## Trypanosoma cruzi Nascent polypeptide-associated complex subunit beta (TCDM_07607)

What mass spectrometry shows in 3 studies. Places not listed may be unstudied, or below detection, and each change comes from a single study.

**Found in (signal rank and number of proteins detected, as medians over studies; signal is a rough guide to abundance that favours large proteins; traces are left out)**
- cultured cells — #51 of 1900 (1 study)
- cultured cells — #160 of 3200 (3 studies, 70 to 1200)
- cultured cells (Trypanosoma cruzi with Rattus norvegicus) — #1900 of 3100 (1 study)

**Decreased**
- Trypanosoma cruzi Sylvio X10 metacyclic trypomastigotes purified from culture vs Trypanosoma cruzi Sylvio X10 epimastigotes from axenic culture; metacyclic trypomastigotes vs epimastigotes: 1.6-fold (n=4)
- Trypanosoma cruzi Sylvio X10 amastigotes purified from infected H9-C2 cardiomyocyte cultures vs Trypanosoma cruzi Sylvio X10 epimastigotes from axenic culture; amastigotes vs epimastigotes: 2.8-fold (n=4)